# Homo sapiens SPRR2F (Small proline-rich protein 2F)

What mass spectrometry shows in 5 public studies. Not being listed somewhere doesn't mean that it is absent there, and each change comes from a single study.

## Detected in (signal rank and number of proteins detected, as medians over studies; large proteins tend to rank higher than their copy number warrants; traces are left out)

head and neck squamous cell carcinoma tumor	no. 110 of 9200 (1 study)
gingival crevicular fluid	no. 180 of 880 (1 study)
dental plaque (microbial community with Homo sapiens)	no. 1400 of 2500 (1 study)
esophagus	no. 2200 of 6000 (1 study)

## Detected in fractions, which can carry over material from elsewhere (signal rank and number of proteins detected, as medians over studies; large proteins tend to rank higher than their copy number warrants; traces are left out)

skin, amyloid fibril extract	no. 380 of 1900 (1 study)